# DCAF17 (DDB1- and CUL4-associated factor 17) in Homo sapiens

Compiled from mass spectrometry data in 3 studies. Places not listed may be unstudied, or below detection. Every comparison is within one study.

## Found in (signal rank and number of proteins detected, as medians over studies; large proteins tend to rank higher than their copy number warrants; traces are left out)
NT2-D1 cells — rank 2800 of 4800 (1 study)

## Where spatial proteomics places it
nucleus — NCI-H1975 cells, NCI-H2009 cells, NCI-H727 cells

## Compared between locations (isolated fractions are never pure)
Homo sapiens CD4+ T cells; membrane/organelle fraction vs cytosol, resting cells: 1.8x higher (n=3)